## banf1 – Barrier-to-autointegration factor in Danio rerio

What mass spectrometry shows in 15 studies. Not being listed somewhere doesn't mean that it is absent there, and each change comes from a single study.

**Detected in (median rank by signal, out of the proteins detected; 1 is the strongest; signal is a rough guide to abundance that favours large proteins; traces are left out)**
* endothelial cells	rank 48 of 2000 (1 study)
* retina	rank 59 of 1300 (1 study)
* brain	rank 83 of 800 (1 study)
* sperm	rank 290 of 4700 (1 study)
* larval trunk	rank 380 of 5700 (1 study)
* testis	rank 400 of 1100 (1 study)
* larva	rank 850 of 3700 (2 studies, 460 to 1200)
* embryo	rank 1200 of 5700 (2 studies, 720 to 1700)
* eye	rank 930 of 2700 (1 study)
* liver	rank 1700 of 5200 (1 study)
* gastrointestinal tract	rank 1000 of 1700 (1 study)
* PAC2 cells	rank 2100 of 6400 (1 study)
* atrium	rank 2200 of 5300 (1 study)
* ventricle	rank 2100 of 5000 (1 study)

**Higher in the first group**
* zebrafish PAC2 embryonic cell line cultured cells; day 14 (stationary phase) vs day 8 (exponential phase): 1.7× (n=4)